# Effect of dnaK dnaJ deletion on the Escherichia coli MG1655 proteome

DnaK and DnaJ make up the Hsp70 chaperone system of E. coli, which folds many newly made proteins. It also keeps the heat shock sigma factor σ32 in check. An MG1655 strain with both genes deleted was compared with wild type, both grown in LB to logarithmic phase.

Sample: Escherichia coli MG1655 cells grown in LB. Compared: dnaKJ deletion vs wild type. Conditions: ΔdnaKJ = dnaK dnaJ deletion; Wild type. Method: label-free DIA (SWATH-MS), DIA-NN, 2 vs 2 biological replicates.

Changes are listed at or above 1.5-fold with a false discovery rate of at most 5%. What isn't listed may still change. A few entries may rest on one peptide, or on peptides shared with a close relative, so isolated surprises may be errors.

Of 1394 proteins compared, 123 were higher and 142 lower in “ΔdnaKJ” than in “Wild type”.

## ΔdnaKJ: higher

| Symbol | Fold |
| --- | --- |
| ibpB | 77-fold |
| ibpA | 51-fold |
| ycjF | 26-fold |
| clpB | 16-fold |
| nanY | 14-fold |
| lacZ | 11-fold |
| htpG | 10-fold |
| hslV | 8.3-fold |
| groEL | 7.8-fold |
| hslU | 7.4-fold |
| groES | 7.4-fold |
| hslO | 7.3-fold |
| prlC | 7.2-fold |
| lon | 6.9-fold |
| cnoX | 6.5-fold |
| grpE | 6.2-fold |
| mfd | 6-fold |
| ybeD | 5.9-fold |
| hslJ | 5.9-fold |
| ldhA | 5.6-fold |
| aceA | 5-fold |
| rsmJ | 4.9-fold |
| rlmE | 4.8-fold |
| aceB | 4.8-fold |
| ybeY | 4.5-fold |
| htpX | 4.4-fold |
| nanM | 4.3-fold |
| nfuA | 4.3-fold |
| ybeZ | 4.2-fold |
| dadX | 3.8-fold |
| sdhD | 3.5-fold |
| nanA | 3.4-fold |
| yagU | 3.4-fold |
| ompF | 3-fold |
| putA | 3-fold |
| lapA | 2.9-fold |
| sucD | 2.8-fold |
| sucA | 2.8-fold |
| folP | 2.7-fold |
| sucB | 2.7-fold |
| nanK | 2.6-fold |
| ftsH | 2.6-fold |
| nanE | 2.6-fold |
| sdhA | 2.6-fold |
| sucC | 2.6-fold |
| ybjI | 2.5-fold |
| ndk | 2.5-fold |
| hflK | 2.5-fold |
| fadE | 2.5-fold |
| alsB | 2.5-fold |
| hflC | 2.5-fold |
| mgtA | 2.4-fold |
| acs | 2.4-fold |
| topA | 2.4-fold |
| gltA | 2.3-fold |
| hflX | 2.3-fold |
| fadI | 2.3-fold |
| cyoA | 2.3-fold |
| sdhB | 2.3-fold |
| mlc | 2.2-fold |
| oppD | 2.2-fold |
| clpX | 2.2-fold |
| yqeF | 2.2-fold |
| lldD | 2.1-fold |
| ykgE | 2.1-fold |
| yrdA | 2.1-fold |
| aldA | 2.1-fold |
| ribE | 2.1-fold |
| speE | 2.1-fold |
| clpP | 2-fold |
| rapA | 2-fold |
| thiL | 2-fold |
| icd | 2-fold |
| murI | 2-fold |
| cyoB | 1.9-fold |
| oppB | 1.9-fold |
| yejF/oppD | 1.9-fold |
| acnB | 1.9-fold |
| gcd | 1.9-fold |
| cysB | 1.9-fold |
| sthA | 1.9-fold |
| corC | 1.9-fold |
| rph | 1.8-fold |
| ompT | 1.8-fold |
| ppsA | 1.8-fold |
| maeB | 1.8-fold |
| phoP | 1.8-fold |
| mdh | 1.8-fold |
| ykgF | 1.8-fold |
| pstS | 1.8-fold |
| fumA | 1.8-fold |
| rpoS | 1.8-fold |
| prlF | 1.8-fold |
| ynjB | 1.8-fold |
| gdhA | 1.8-fold |
| yeeZ | 1.7-fold |
| gapA | 1.7-fold |
| ykgG | 1.7-fold |
| rpoD | 1.7-fold |
| mglA | 1.7-fold |
| yehD | 1.7-fold |
| nudE | 1.7-fold |
| dtpB | 1.7-fold |
| gltI | 1.7-fold |
| potA | 1.7-fold |
| ghrA | 1.7-fold |
| metK | 1.6-fold |
| slyB | 1.6-fold |
| rstA | 1.6-fold |
| aphA | 1.6-fold |
| cfa | 1.6-fold |
| sdaC | 1.6-fold |
| nusB | 1.6-fold |
| dapE | 1.6-fold |
| yccF | 1.6-fold |
| mipA | 1.5-fold |
| ispH | 1.5-fold |
| tcyP | 1.5-fold |
| tpx | 1.5-fold |
| bipA | 1.5-fold |
| dctA | 1.5-fold |
| hscB | 1.5-fold |
| ybhC | 1.5-fold |

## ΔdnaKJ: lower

| Gene name | Fold |
| --- | --- |
| hdeA | 44-fold |
| tdcB | 29-fold |
| dnaK | 21-fold |
| tdcE | 18-fold |
| manY | 9.5-fold |
| manZ | 6.1-fold |
| ygaM | 5.5-fold |
| malE | 4.9-fold |
| srlD | 4.9-fold |
| elaB | 4.8-fold |
| fumB | 4.6-fold |
| katE | 4.5-fold |
| ydeN | 4.5-fold |
| yqjD | 4.4-fold |
| manX | 4.3-fold |
| malK | 4.1-fold |
| yccJ | 4.1-fold |
| yjjI | 4-fold |
| glpC | 3.9-fold |
| ygiW | 3.9-fold |
| bfr | 3.8-fold |
| pyrI | 3.8-fold |
| wrbA | 3.6-fold |
| tktB | 3.5-fold |
| malQ | 3.4-fold |
| pyrB | 3.4-fold |
| osmC | 3.3-fold |
| malP | 3.3-fold |
| proW | 3.3-fold |
| srlB | 3.2-fold |
| malM | 3.2-fold |
| sra | 3-fold |
| artI | 2.9-fold |
| glpA | 2.9-fold |
| yehZ | 2.9-fold |
| yibT | 2.9-fold |
| erpA | 2.8-fold |
| nirB | 2.8-fold |
| nemA | 2.8-fold |
| frdC | 2.8-fold |
| frdB | 2.8-fold |
| kbp | 2.8-fold |
| cadA | 2.7-fold |
| frdA | 2.7-fold |
| grcA | 2.7-fold |
| ubiT | 2.6-fold |
| fbaB | 2.6-fold |
| uvrY | 2.5-fold |
| nfsA | 2.5-fold |
| mprA | 2.5-fold |
| cspD | 2.4-fold |
| dps | 2.4-fold |
| ybjP | 2.4-fold |
| ppnP | 2.4-fold |
| dkgA | 2.4-fold |
| rihC | 2.2-fold |
| ecnB | 2.2-fold |
| ptsG | 2.2-fold |
| narK | 2.1-fold |
| gatB | 2.1-fold |
| ivy | 2.1-fold |
| osmE | 2.1-fold |
| preA | 2.1-fold |
| curA | 2-fold |
| dmsB | 2-fold |
| raiA | 2-fold |
| glgC | 2-fold |
| sodA | 2-fold |
| ynhG | 2-fold |
| carB | 2-fold |
| pgl | 2-fold |
| malT | 2-fold |
| carA | 2-fold |
| narH/narY | 2-fold |
| ahr | 1.9-fold |
| tnaB | 1.9-fold |
| dmsA | 1.9-fold |
| yheO | 1.9-fold |
| cydB | 1.9-fold |
| yccU | 1.9-fold |
| proV | 1.9-fold |
| gpmI | 1.9-fold |
| cydA | 1.8-fold |
| glpQ | 1.8-fold |
| mukE | 1.8-fold |
| ynfF | 1.8-fold |
| fruK | 1.8-fold |
| yggE | 1.8-fold |
| purC | 1.8-fold |
| pfkA | 1.8-fold |
| ygiN | 1.8-fold |
| ubiG | 1.8-fold |
| galE | 1.8-fold |
| aspA | 1.7-fold |
| psiF | 1.7-fold |
| preT | 1.7-fold |
| nagE | 1.7-fold |
| osmY | 1.7-fold |
| tpiA | 1.7-fold |
| ansB | 1.7-fold |
| ydfZ | 1.7-fold |
| yhbY | 1.7-fold |
| yqhD | 1.7-fold |
| fis | 1.7-fold |
| adhE | 1.7-fold |
| ubiF | 1.7-fold |
| hdhA | 1.7-fold |
| acuI | 1.7-fold |
| zapA | 1.7-fold |
| btuE | 1.7-fold |
| ynfE/ynfF | 1.7-fold |
| ftsA | 1.6-fold |
| ubiE | 1.6-fold |
| nagB | 1.6-fold |
| glpK | 1.6-fold |
| metJ | 1.6-fold |
| ppc | 1.6-fold |
| narG | 1.6-fold |
| gatC | 1.6-fold |
| cnu | 1.6-fold |
| fruA | 1.6-fold |
| yaeH | 1.6-fold |
| ybaY | 1.6-fold |
| ushA | 1.6-fold |
| gcvH | 1.6-fold |
| thrA | 1.6-fold |
| pepE | 1.6-fold |
| glpT | 1.6-fold |
| focA | 1.6-fold |
| uspF | 1.6-fold |
| mscS | 1.5-fold |
| gcvT | 1.5-fold |
| ucpA | 1.5-fold |
| glgA | 1.5-fold |
| galM | 1.5-fold |
| ptsH | 1.5-fold |
| glpX | 1.5-fold |
| degP | 1.5-fold |
| rcnB | 1.5-fold |
| uspG | 1.5-fold |
| pspE | 1.5-fold |
| hupB | 1.5-fold |

Most of the strongest increases are heat shock proteins and proteases, including IbpA/B, ClpB, HtpG, GroEL/ES, HslUV, Lon and HtpX, with a smaller rise in FtsH, reflecting derepressed σ32 activity. Several proteins typical of the stationary-phase σS response, such as catalase KatE, OsmC, ElaB, YqjD and bacterioferritin, are lower, which fits the known requirement for DnaK to accumulate σS. The mutant may also grow differently from wild type, so some metabolic changes could reflect growth state.